## Cytochrome P450 71B34 (CYP71B34) in Arabidopsis thaliana [Q9LIP6]

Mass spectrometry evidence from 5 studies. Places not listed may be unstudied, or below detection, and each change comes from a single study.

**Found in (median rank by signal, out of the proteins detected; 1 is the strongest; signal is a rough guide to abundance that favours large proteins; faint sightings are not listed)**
leaf epidermis (Arabidopsis thaliana with Fusarium graminearum)	no. 2300 of 3600 (1 study)
seed	no. 4000 of 7800 (1 study)
whole plant	no. 5900 of 10000 (1 study)

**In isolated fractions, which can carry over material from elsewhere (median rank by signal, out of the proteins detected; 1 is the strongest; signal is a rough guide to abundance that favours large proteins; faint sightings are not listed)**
seed, polysomes	no. 1800 of 6400 (1 study)

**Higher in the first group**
carbon starvation vs control with carbon, in atg5 knockout, in Arabidopsis thaliana plants: 1.9x (n=4)

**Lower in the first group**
nitrogen starvation vs control with nitrogen, in atg7 knockout, in Arabidopsis thaliana plants: 2.5x (n=4)